== Homo sapiens Zinc finger protein 354C (ZNF354C) ==

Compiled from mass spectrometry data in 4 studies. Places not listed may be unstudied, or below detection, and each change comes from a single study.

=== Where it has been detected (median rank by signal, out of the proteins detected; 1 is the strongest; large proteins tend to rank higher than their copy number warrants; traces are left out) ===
D283 Med cells  no. 6000 of 9600 (1 study)

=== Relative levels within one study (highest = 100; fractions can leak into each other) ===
COG-LL-332h cells 100, RPMI-8402 cells 99, COG-LL-317 cells 91, MOLT-13 cells 81, down to HPB-ALL cells 20
fractions of neural stem cells: nucleus 100, whole 53, cytosol 36

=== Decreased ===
human SH-SY5Y neuroblastoma cells; differentiated vs undifferentiated, wild type: quantified only in Undiff WT (n=3)

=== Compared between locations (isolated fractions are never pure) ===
human neural stem cells; nucleus vs cytosol: 2.7× higher (n=4)